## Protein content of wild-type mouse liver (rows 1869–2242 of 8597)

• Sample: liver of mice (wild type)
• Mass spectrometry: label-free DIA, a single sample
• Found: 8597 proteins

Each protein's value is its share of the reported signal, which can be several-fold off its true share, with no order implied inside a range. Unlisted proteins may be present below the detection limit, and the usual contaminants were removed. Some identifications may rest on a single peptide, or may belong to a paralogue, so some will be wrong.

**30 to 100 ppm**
• Aarsd1, Alanyl-tRNA editing protein Aarsd1 [Q3THG9]
• Abca6, ATP-binding cassette sub-family A member 6 [Q8K441]
• Abcc2, ATP-binding cassette sub-family C member 2 [Q8VI47]
• Abcc4, ATP-binding cassette sub-family C member 4 [E9Q236]
• Abhd16a, Phosphatidylserine lipase ABHD16A [Q9Z1Q2]
• Acsf3, Malonate--CoA ligase ACSF3, mitochondrial [Q3URE1]
• Actl6a, Actin-like protein 6A [Q9Z2N8]
• Actr1a, Alpha-centractin [P61164]
• Acyp1, Acylphosphatase-1 [P56376]
• Adss1, Adenylosuccinate synthetase isozyme 1 [P28650]
• Afmid, Kynurenine formamidase [Q8K4H1]
• Agmo, Alkylglycerol monooxygenase [Q8BS35]
• Agr2, Anterior gradient protein 2 homolog [O88312]
• Aimp1, Aminoacyl tRNA synthase complex-interacting multifunctional protein 1 [P31230]
• Akt1s1, Proline-rich AKT1 substrate 1 [Q9D1F4]
• Alg12, Dol-P-Man:Man(7)GlcNAc(2)-PP-Dol alpha-1,6-mannosyltransferase [Q8VDB2]
• Alg5, Dolichyl-phosphate beta-glucosyltransferase [Q9DB25]
• Amfr, E3 ubiquitin-protein ligase AMFR [Q9R049]
• Anp32e, Acidic leucine-rich nuclear phosphoprotein 32 family member E [P97822]
• Ap3d1, AP-3 complex subunit delta-1 [O54774]
• Ap3m1, AP-3 complex subunit mu-1 [Q9JKC8]
• Apoc3, Apolipoprotein C-III [P33622]
• Arl8b, ADP-ribosylation factor-like protein 8B [Q9CQW2]
• Armc1, Armadillo repeat-containing protein 1 [Q9D7A8]
• Arpc5, Actin-related protein 2/3 complex subunit 5 [Q9CPW4]
• Asrgl1, Isoaspartyl peptidase/L-asparaginase [Q8C0M9]
• Atp11a, Phospholipid-transporting ATPase IH [P98197]
• Atp13a1, Endoplasmic reticulum transmembrane helix translocase [Q9EPE9]
• Atp2a2, Sarcoplasmic/endoplasmic reticulum calcium ATPase 2 [O55143]
• Atp6v1c1, V-type proton ATPase subunit C 1 [Q9Z1G3]
• Atp6v1g1, V-type proton ATPase subunit G 1 [Q9CR51]
• Baiap2, BAR/IMD domain-containing adapter protein 2 [Q8BKX1]
• Bche, Cholinesterase [Q03311]
• Ca14, Carbonic anhydrase 14 [Q9WVT6]
• Cant1, Soluble calcium-activated nucleotidase 1 [Q8VCF1]
• Ccdc12, Coiled-coil domain-containing protein 12 [Q8R344]
• Ccdc42, Coiled-coil domain-containing protein 42 [Q5SV66]
• Ccdc43, Coiled-coil domain-containing protein 43 [Q9CR29]
• Cd36, Platelet glycoprotein 4 [Q08857]
• Cda, Cytidine deaminase [P56389]
• Cdhr3, Cadherin-related family member 3 [Q8BL00]
• Ces1e, Carboxylesterase 1E [Q64176]
• Cfh, Complement factor H [P06909]
• Chmp3, Charged multivesicular body protein 3 [Q9CQ10]
• Chst3, Carbohydrate sulfotransferase 3 [O88199]
• Cisd2, CDGSH iron-sulfur domain-containing protein 2 [Q9CQB5]
• Cnpy3, Protein canopy homolog 3 [Q9DAU1]
• Col1a1, Collagen alpha-1(I) chain [P11087]
• Copg2, Coatomer subunit gamma-2 [Q9QXK3]
• Cops7a, COP9 signalosome complex subunit 7a [Q9CZ04]
• Cops8, COP9 signalosome complex subunit 8 [Q8VBV7]
• Coq3, Ubiquinone biosynthesis O-methyltransferase, mitochondrial [Q8BMS4]
• Coq5, 2-methoxy-6-polyprenyl-1,4-benzoquinol methylase, mitochondrial [Q9CXI0]
• Cpped1, Serine/threonine-protein phosphatase CPPED1 [Q8BFS6]
• Cpq, Carboxypeptidase Q [Q9WVJ3]
• Creg1, Protein CREG1 [O88668]
• Creld2, Protein disulfide isomerase Creld2 [Q9CYA0]
• Crip1, Cysteine-rich protein 1 [P63254]
• Ctc1, CST complex subunit CTC1 [Q5SUQ9]
• Ctif, CBP80/20-dependent translation initiation factor [Q6PEE2]
• Ctsc, Dipeptidyl peptidase 1 [P97821]
• Cul7, Cullin-7 [Q8VE73]
• Cutc, Copper homeostasis protein cutC homolog [Q9D8X1]
• Cxadr, Coxsackievirus and adenovirus receptor homolog [P97792]
• Cyfip1, Cytoplasmic FMR1-interacting protein 1 [Q7TMB8]
• Dag1, Dystroglycan 1 [Q62165]
• Dazap1, DAZ-associated protein 1 [Q9JII5]
• Dbnl, Drebrin-like protein [Q62418]
• Ddc, Aromatic-L-amino-acid decarboxylase [O88533]
• Ddx21, Nucleolar RNA helicase 2 [Q9JIK5]
• Ddx42, ATP-dependent RNA helicase DDX42 [Q810A7]
• Des, Desmin [P31001]
• Dhcr7, 7-dehydrocholesterol reductase [O88455]
• Diaph1, Protein diaphanous homolog 1 [O08808]
• Dipk2a, Divergent protein kinase domain 2A [Q3USZ8]
• Dnaja2, DnaJ homolog subfamily A member 2 [Q9QYJ0]
• Dtd2, D-aminoacyl-tRNA deacylase 2 [Q8BHA3]
• Dync1i2, Cytoplasmic dynein 1 intermediate chain 2 [O88487]
• Dynlrb1, Dynein light chain roadblock-type 1 [P62627]
• Ece1, Endothelin-converting enzyme 1 [Q4PZA2]
• Ech1, Delta(3,5)-Delta(2,4)-dienoyl-CoA isomerase, mitochondrial [O35459]
• Eci1, Enoyl-CoA delta isomerase 1, mitochondrial [P42125]
• Ecpas, Proteasome adapter and scaffold protein ECM29 [Q6PDI5]
• Eefsec, Selenocysteine-specific elongation factor [Q9JHW4]
• Efhd2, EF-hand domain-containing protein D2 [Q9D8Y0]
• Egfr, Epidermal growth factor receptor [Q01279]
• Ehd1, EH domain-containing protein 1 [Q9WVK4]
• Eif2b4, Translation initiation factor eIF2B subunit delta [Q61749]
• Eif2s3x, Eukaryotic translation initiation factor 2 subunit 3, X-linked [Q9Z0N1]
• Elp1, Elongator complex protein 1 [Q7TT37]
• Emc6, ER membrane protein complex subunit 6 [Q9CQW0]
• Emc8, ER membrane protein complex subunit 8 [O70378]
• Eny2, Transcription and mRNA export factor ENY2 [Q9JIX0]
• Eps15, Epidermal growth factor receptor substrate 15 [P42567]
• Eps15l1, Epidermal growth factor receptor substrate 15-like 1 [Q60902]
• Eps8l2, Epidermal growth factor receptor kinase substrate 8-like protein 2 [Q99K30]
• Erg28, Ergosterol biosynthetic protein 28 homolog [Q9ERY9]
• Erlin2, Erlin-2 [Q8BFZ9]
• Fam107b, Protein FAM107B [Q3TGF2]
• Fam114a1, Protein Noxp20 [Q9D281]
• FAM120A, Constitutive coactivator of PPAR-gamma-like protein 1 [Q6A0A9]
• Fam136a, Protein FAM136A [Q9CR98]
• Fam162a, Protein FAM162A [Q9D6U8]
• Fam234a, Protein FAM234A [Q8C0Z1]
• Fam3b, Protein FAM3B [Q9D309]
• Fam98b, Protein FAM98B [Q80VD1]
• Fdx2, Ferredoxin-2, mitochondrial [Q9CPW2]
• Fdxr, NADPH:adrenodoxin oxidoreductase, mitochondrial [Q61578]
• Fetub, Fetuin-B [Q9QXC1]
• Fhit, Bis(5'-adenosyl)-triphosphatase [O89106]
• Fkbp8, Peptidyl-prolyl cis-trans isomerase FKBP8 [O35465]
• Flnc, Filamin-C [Q8VHX6]
• Flot2, Flotillin-2 [Q60634]
• Fmo4, Dimethylaniline monooxygenase [N-oxide-forming] 4 [Q8VHG0]
• FRRS1, Ferric-chelate reductase 1 [Q8K385]
• Fth1, Ferritin heavy chain [P09528]
• Galk2, N-acetylgalactosamine kinase [Q68FH4]
• Galnt1, Polypeptide N-acetylgalactosaminyltransferase 1 [O08912]
• Gars1, Glycine--tRNA ligase [Q9CZD3]
• Gbp7, Guanylate-binding protein 7 [Q91Z40]
• Gch1, GTP cyclohydrolase 1 [Q05915]
• Gcn1, Stalled ribosome sensor GCN1 [E9PVA8]
• Gimap4, GTPase IMAP family member 4 [Q99JY3]
• Gle1, mRNA export factor GLE1 [Q8R322]
• Gltpd2, Glycolipid transfer protein domain-containing protein 2 [Q8K0R6]
• Gmfb, Glia maturation factor beta [Q9CQI3]
• Gnpda1, Glucosamine-6-phosphate deaminase 1 [O88958]
• Gps1, COP9 signalosome complex subunit 1 [Q99LD4]
• Grb2, Growth factor receptor-bound protein 2 [Q60631]
• Gsdmd, Gasdermin-D [Q9D8T2]
• Gspt1, Eukaryotic peptide chain release factor GTP-binding subunit ERF3A [Q8R050]
• H1-2, Histone H1.2 [P15864]
• H3-5/H3-3a, Histone H3.3C [P02301]
• H3c2, Histone H3.2 [P84228]
• Hdac1, Histone deacetylase 1 [O09106]
• Hdac4, Histone deacetylase 4 [Q6NZM9]
• Hdhd5, Haloacid dehalogenase-like hydrolase domain-containing 5 [Q91WM2]
• Hexim2, Protein HEXIM2 [Q3TVI4]
• Hmgb2, High mobility group protein B2 [P30681]
• Hmgb3, High mobility group protein B3 [O54879]
• Hpn, Serine protease hepsin [O35453]
• Htatip2, Protein HTATIP2 [Q9Z2G9]
• Htra2, Serine protease HTRA2, mitochondrial [Q9JIY5]
• Ifi30, Gamma-interferon-inducible lysosomal thiol reductase [Q9ESY9]
• Ilf3, Interleukin enhancer-binding factor 3 [Q9Z1X4]
• Imp4, U3 small nucleolar ribonucleoprotein protein IMP4 [Q8VHZ7]
• Ints8, Integrator complex subunit 8 [Q80V86]
• Itgav, Integrin alpha-V [P43406]
• Itih2, Inter-alpha-trypsin inhibitor heavy chain H2 [Q61703]
• Itsn1, Intersectin-1 [Q9Z0R4]
• Itsn2, Intersectin-2 [Q9Z0R6]
• Jagn1, Protein jagunal homolog 1 [Q5XKN4]
• Jup, Junction plakoglobin [Q02257]
• Kgd4, Alpha-ketoglutarate dehydrogenase component 4 [Q9CQX8]
• Kif5b, Kinesin-1 heavy chain [Q61768]
• Kif5c, Kinesin heavy chain isoform 5C [P28738]
• Kng1, Kininogen-1 [O08677]
• Kpna6, Importin subunit alpha-7 [O35345]
• L3hypdh, Trans-L-3-hydroxyproline dehydratase [Q9CXA2]
• Lactb, Serine beta-lactamase-like protein LACTB, mitochondrial [Q9EP89]
• Lpgat1, Acyl-CoA:lysophosphatidylglycerol acyltransferase 1 [Q91YX5]
• Lpp, Lipoma-preferred partner homolog [Q8BFW7]
• Lrch4, Leucine-rich repeat and calponin homology domain-containing protein 4 [Q921G6]
• Lrrc14, Leucine-rich repeat-containing protein 14 [Q8VC16]
• Lsm4, U6 snRNA-associated Sm-like protein LSm4 [Q9QXA5]
• Lsm6, U6 snRNA-associated Sm-like protein LSm6 [P62313]
• Lyplal1, Lysophospholipase-like protein 1 [Q3UFF7]
• Lyrm4, LYR motif-containing protein 4 [Q8K215]
• M6pr, Cation-dependent mannose-6-phosphate receptor [P24668]
• Macrod1, ADP-ribose glycohydrolase MACROD1 [Q922B1]
• Map1lc3b, Microtubule-associated protein 1 light chain 3 beta [Q9CQV6]
• Map2k3, Dual specificity mitogen-activated protein kinase kinase 3 [O09110]
• Map4, Microtubule-associated protein 4 [P27546]
• Marcks, Myristoylated alanine-rich C-kinase substrate [P26645]
• Mavs, Mitochondrial antiviral-signaling protein [Q8VCF0]
• Mboat7, Membrane-bound acylglycerophosphatidylinositol O-acyltransferase MBOAT7 [Q8CHK3]
• Mcat, Malonyl-CoA-acyl carrier protein transacylase, mitochondrial [Q8R3F5]
• Mctp1, Multiple C2 and transmembrane domain-containing protein 1 [E9PV86]
• Mcts1, Malignant T-cell-amplified sequence 1 [Q9DB27]
• Metap2, Methionine aminopeptidase 2 [O08663]
• Mfap4, Microfibril-associated glycoprotein 4 [Q9D1H9]
• Mia3, Transport and Golgi organization protein 1 homolog [Q8BI84]
• Mkrn2, E3 ubiquitin-protein ligase makorin-2 [Q9ERV1]
• Mov10, Putative helicase MOV-10 [P23249]
• Mrpl13, Large ribosomal subunit protein uL13m [Q9D1P0]
• Mrpl17, Large ribosomal subunit protein bL17m [Q9D8P4]
• Mrpl20, Large ribosomal subunit protein bL20m [Q9CQL4]
• Mrpl21, Large ribosomal subunit protein bL21m [Q9D1N9]
• Mrpl28, Large ribosomal subunit protein bL28m [Q9D1B9]
• Mrpl39, Large ribosomal subunit protein mL39 [Q9JKF7]
• Mrpl41, Large ribosomal subunit protein mL41 [Q9CQN7]
• Mrpl46, Large ribosomal subunit protein mL46 [Q9EQI8]
• Mrpl49, Large ribosomal subunit protein mL49 [Q9CQ40]
• Mrpl50, Large ribosomal subunit protein mL50 [Q8VDT9]
• Mrpl57, Large ribosomal subunit protein mL63 [Q9CQF8]
• Mrps22, Small ribosomal subunit protein mS22 [Q9CXW2]
• Mrps5, Small ribosomal subunit protein uS5m [Q99N87]
• Mtch1, Mitochondrial carrier homolog 1 [Q791T5]
• Mycbp2, E3 ubiquitin-protein ligase MYCBP2 [Q7TPH6]
• Naa15, N-alpha-acetyltransferase 15, NatA auxiliary subunit [Q80UM3]
• Napg, Gamma-soluble NSF attachment protein [Q9CWZ7]
• Nceh1, Neutral cholesterol ester hydrolase 1 [Q8BLF1]
• Nck1, SH2/SH3 adapter protein Nck1 [Q99M51]
• Ncln, BOS complex subunit NCLN [Q8VCM8]
• Ndufa1, NADH dehydrogenase [ubiquinone] 1 alpha subcomplex subunit 1 [O35683]
• Ndufa13, NADH dehydrogenase [ubiquinone] 1 alpha subcomplex subunit 13 [Q9ERS2]
• Ndufaf1, Complex I intermediate-associated protein 30, mitochondrial [Q9CWX2]
• Ndufaf4, NADH dehydrogenase [ubiquinone] 1 alpha subcomplex assembly factor 4 [Q9D1H6]
• Necap1, Adaptin ear-binding coat-associated protein 1 [Q9CR95]
• Nln, Neurolysin, mitochondrial [Q91YP2]
• Nmt1, Glycylpeptide N-tetradecanoyltransferase 1 [O70310]
• Nop58, Nucleolar protein 58 [Q6DFW4]
• Nqo1, NAD(P)H dehydrogenase [quinone] 1 [Q64669]
• Nras, GTPase NRas [P08556]
• Nsf, Vesicle-fusing ATPase [P46460]
• Nt5c, 5'(3')-deoxyribonucleotidase, cytosolic type [Q9JM14]
• Nt5c2, Cytosolic purine 5'-nucleotidase [Q3V1L4]
• Nudc, Nuclear migration protein nudC [O35685]
• Nudt2, Bis(5'-nucleosyl)-tetraphosphatase [asymmetrical] [P56380]
• Nup54, Nuclear pore complex protein Nup54 [Q8BTS4]
• Nup93, Nuclear pore complex protein Nup93 [Q8BJ71]
• Ociad2, OCIA domain-containing protein 2 [Q9D8W7]
• Opa3, Optic atrophy 3 protein homolog [Q505D7]
• Osbpl6, Oxysterol-binding protein-related protein 6 [Q8BXR9]
• Pacsin3, Protein kinase C and casein kinase II substrate protein 3 [Q99JB8]
• Paqr9, Membrane progesterone receptor epsilon [Q6TCG2]
• Parvb, Beta-parvin [Q9ES46]
• Pcbp3, Poly(rC)-binding protein 3 [P57722]
• Pcna, Proliferating cell nuclear antigen [P17918]
• Pcsk9, Proprotein convertase subtilisin/kexin type 9 [Q80W65]
• Pctp, Phosphatidylcholine transfer protein [P53808]
• Pcyox1, Prenylcysteine oxidase 1 [Q9CQF9]
• Pde4a, 3',5'-cyclic-AMP phosphodiesterase 4A [O89084]
• Pdf, Peptide deformylase, mitochondrial [S4R2K0]
• Pdk1, [Pyruvate dehydrogenase (acetyl-transferring)] kinase isozyme 1, mitochondrial [Q8BFP9]
• Pdk2, [Pyruvate dehydrogenase (acetyl-transferring)] kinase isozyme 2, mitochondrial [Q9JK42]
• Pea15, Astrocytic phosphoprotein PEA-15 [Q62048]
• Pex19, Peroxisomal biogenesis factor 19 [Q8VCI5]
• Pex6, Peroxisomal ATPase PEX6 [Q99LC9]
• Pfkfb1, 6-phosphofructo-2-kinase/fructose-2,6-bisphosphatase 1 [P70266]
• Pfkp, ATP-dependent 6-phosphofructokinase, platelet type [Q9WUA3]
• Picalm, Phosphatidylinositol-binding clathrin assembly protein [Q7M6Y3]
• Pitpna, Phosphatidylinositol transfer protein alpha isoform [P53810]
• Plod3, Multifunctional procollagen lysine hydroxylase and glycosyltransferase LH3 [Q9R0E1]
• Pnpt1, Polyribonucleotide nucleotidyltransferase 1, mitochondrial [Q8K1R3]
• Polr1c, DNA-directed RNA polymerases I and III subunit RPAC1 [P52432]
• Pon2, Serum paraoxonase/arylesterase 2 [Q62086]
• Pou2f1, POU domain, class 2, transcription factor 1 [P25425]
• Ppih, Peptidyl-prolyl cis-trans isomerase H [Q9D868]
• Ppm1b, Protein phosphatase 1B [P36993]
• Ppm1f, Protein phosphatase 1F [Q8CGA0]
• Prelp, Prolargin [Q9JK53]
• Prkab1, 5'-AMP-activated protein kinase subunit beta-1 [Q9R078]
• Prorsd1, Prolyl-tRNA synthetase associated domain-containing protein 1 [Q9D820]
• Prps1, Ribose-phosphate pyrophosphokinase 1 [Q9D7G0]
• Ptpa, Serine/threonine-protein phosphatase 2A activator [P58389]
• Pycr1, Pyrroline-5-carboxylate reductase 1, mitochondrial [Q922W5]
• Pym1, Partner of Y14 and mago [Q8CHP5]
• Rab1b, Ras-related protein Rab-1B [Q9D1G1]
• Rab29, Ras-related protein Rab-7L1 [Q91YQ1]
• Rab3gap1, Rab3 GTPase-activating protein catalytic subunit [Q80UJ7]
• Rab5b, Ras-related protein Rab-5B [P61021]
• Rab6a, Ras-related protein Rab-6A [P35279]
• Rab9a, Ras-related protein Rab-9A [Q9R0M6]
• Rabggta, Geranylgeranyl transferase type-2 subunit alpha [Q9JHK4]
• Rala, Ras-related protein Ral-A [P63321]
• Ralb, Ras-related protein Ral-B [Q9JIW9]
• Ranbp2, E3 SUMO-protein ligase RanBP2 [Q9ERU9]
• Rap1b, Ras-related protein Rap-1b [Q99JI6]
• Rbbp4, Histone-binding protein RBBP4 [Q60972]
• Rbm8a, RNA-binding protein 8A [Q9CWZ3]
• Rbp4, Retinol-binding protein 4 [Q00724]
• Rbpms, RNA-binding protein with multiple splicing [Q9WVB0]
• Rdh10, Retinol dehydrogenase 10 [Q8VCH7]
• Reep3, Receptor expression-enhancing protein 3 [Q99KK1]
• Reep5, Receptor expression-enhancing protein 5 [Q60870]
• Rheb, GTP-binding protein Rheb [Q921J2]
• Rigi, Antiviral innate immune response receptor RIG-I [Q6Q899]
• Riox1, Ribosomal oxygenase 1 [Q9JJF3]
• Rpl36a, Large ribosomal subunit protein eL42 [P83882]
• Rpp38, Ribonuclease P protein subunit p38 [Q80UU2]
• Rps23, Small ribosomal subunit protein uS12 [P62267]
• Rtn4, Reticulon-4 [Q99P72]
• Ruvbl1, RuvB-like 1 [P60122]
• S100a1, Protein S100-A1 [P56565]
• S100a6, Protein S100-A6 [P14069]
• Sap18, Histone deacetylase complex subunit SAP18 [O55128]
• Sat2, Thialysine N-epsilon-acetyltransferase [Q6P8J2]
• Scamp1, Secretory carrier-associated membrane protein 1 [Q8K021]
• Scamp4, Secretory carrier-associated membrane protein 4 [Q9JKV5]
• Sco1, Protein SCO1 homolog, mitochondrial [Q5SUC9]
• Scpep1, Retinoid-inducible serine carboxypeptidase [Q920A5]
• Sdr39u1, Epimerase family protein SDR39U1 [Q5M8N4]
• Sec23ip, SEC23-interacting protein [Q6NZC7]
• Serhl, Serine hydrolase-like protein [Q9EPB5]
• Serping1, Plasma protease C1 inhibitor [P97290]
• Sf3a1, Splicing factor 3A subunit 1 [Q8K4Z5]
• Sf3b4, Splicing factor 3B subunit 4 [Q8QZY9]
• Sfpq, Splicing factor, proline- and glutamine-rich [Q8VIJ6]
• Sgta, Small glutamine-rich tetratricopeptide repeat-containing protein alpha [Q8BJU0]
• Sirt5, NAD-dependent protein deacylase sirtuin-5, mitochondrial [Q8K2C6]
• Skic8, Superkiller complex protein 8 [Q9ERF3]
• Slc16a1, Monocarboxylate transporter 1 [P53986]
• Slc16a10, Monocarboxylate transporter 10 [Q3U9N9]
• Slc22a27, Solute carrier family 22 member 27 [Q76M72]
• Slc26a1, Sulfate anion transporter 1 [P58735]
• Slc33a1, Acetyl-coenzyme A transporter 1 [Q99J27]
• Slc35d1, Nucleotide sugar transporter SLC35D1 [A2AKQ0]
• Slc39a14, Metal cation symporter ZIP14 [Q75N73]
• Snap91, Clathrin coat assembly protein AP180 [Q61548]
• Sntb1, Beta-1-syntrophin [Q99L88]
• Snx12, Sorting nexin-12 [O70493]
• Snx9, Sorting nexin-9 [Q91VH2]
• Sod3, Extracellular superoxide dismutase [Cu-Zn] [O09164]
• Sri, Sorcin [Q6P069]
• Srrm1, Serine/arginine repetitive matrix protein 1 [Q52KI8]
• Steap3, Metalloreductase STEAP3 [Q8CI59]
• Steap4, Metalloreductase STEAP4 [Q923B6]
• Sts, Steryl-sulfatase [P50427]
• Stx5, Syntaxin-5 [Q8K1E0]
• Sult1b1, Sulfotransferase 1B1 [Q9QWG7]
• Sumo1, Small ubiquitin-related modifier 1 [P63166]
• Taf3, Transcription initiation factor TFIID subunit 3 [Q5HZG4]
• Tango2, Transport and Golgi organization 2 homolog [P54797]
• Taok3, Serine/threonine-protein kinase TAO3 [Q8BYC6]
• Tap1, Antigen peptide transporter 1 [P21958]
• Tars2, Threonine--tRNA ligase, mitochondrial [Q3UQ84]
• Tbcel, Tubulin-specific chaperone cofactor E-like protein [Q8C5W3]
• Tbrg4, FAST kinase domain-containing protein 4 [Q91YM4]
• Tcerg1, Transcription elongation regulator 1 [Q8CGF7]
• Tdo2, Tryptophan 2,3-dioxygenase [P48776]
• Tfr2, Transferrin receptor protein 2 [Q9JKX3]
• Tfrc, Transferrin receptor protein 1 [Q62351]
• Thrsp, Thyroid hormone-inducible hepatic protein [Q62264]
• Thumpd1, THUMP domain-containing protein 1 [Q99J36]
• Timm17b, Mitochondrial import inner membrane translocase subunit Tim17-B [Q9Z0V7]
• Timm9, Mitochondrial import inner membrane translocase subunit Tim9 [Q9WV98]
• Tlcd2, TLC domain-containing protein 2 [Q8VC26]
• Tm9sf2, Transmembrane 9 superfamily member 2 [P58021]
• Tmem109, Voltage-gated monoatomic cation channel TMEM109 [Q3UBX0]
• Tmem126b, Complex I assembly factor TMEM126B, mitochondrial [Q9D1R1]
• Tmem135, Transmembrane protein 135 [Q9CYV5]
• Tmem167a, Protein kish-A [Q9CR64]
• Tmem19, Transmembrane protein 19 [Q91W52]
• Tmem220, Transmembrane protein 220 [Q8BP07]
• Tmem256, Transmembrane protein 256 [Q5F285]
• Tmx2, Thioredoxin-related transmembrane protein 2 [Q9D710]
• Tnfaip8l3, Tumor necrosis factor alpha-induced protein 8-like protein 3 [Q3TBL6]
• Tnks1bp1, 182 kDa tankyrase-1-binding protein [P58871]
• Tns1, Tensin-1 [E9Q0S6]
• Tollip, Toll-interacting protein [Q9QZ06]
• Tomm6, Mitochondrial import receptor subunit TOM6 homolog [Q9CQN3]
• Tor1aip2, Torsin-1A-interacting protein 2 [Q8BYU6]
• Tpp1, Tripeptidyl-peptidase 1 [O89023]
• Trappc3, Trafficking protein particle complex subunit 3 [O55013]
• Trim25, E3 ubiquitin/ISG15 ligase TRIM25 [Q61510]
• Trnt1, CCA tRNA nucleotidyltransferase 1, mitochondrial [Q8K1J6]
• Tspan4, Tetraspanin-4 [Q9DCK3]
• Ube3c, Ubiquitin-protein ligase E3C [Q80U95]
• Ufl1, E3 UFM1-protein ligase 1 [Q8CCJ3]
• Ugt3a1, UDP-glucuronosyltransferase 3A1 [Q3UP75]
• Usp9x, Ubiquitin carboxyl-terminal hydrolase 9X [P70398]
• Vamp8, Vesicle-associated membrane protein 8 [O70404]
• Vps25, Vacuolar protein-sorting-associated protein 25 [Q9CQ80]
• Wdr4, tRNA (guanine-N(7)-)-methyltransferase non-catalytic subunit WDR4 [Q9EP82]
• Xpo1, Exportin-1 [Q6P5F9]
• Xpo7, Exportin-7 [Q9EPK7]
• Yars2, Tyrosine--tRNA ligase, mitochondrial [Q8BYL4]
• Ykt6, Synaptobrevin homolog YKT6 [Q9CQW1]
• Yme1l1, ATP-dependent zinc metalloprotease YME1L1 [O88967]
• Ywhag, 14-3-3 protein gamma [P61982]
• Zbtb20, Zinc finger and BTB domain-containing protein 20 [Q8K0L9]
• Zmpste24, CAAX prenyl protease 1 homolog [Q80W54]
• Znf598, E3 ubiquitin-protein ligase ZNF598 [Q80YR4]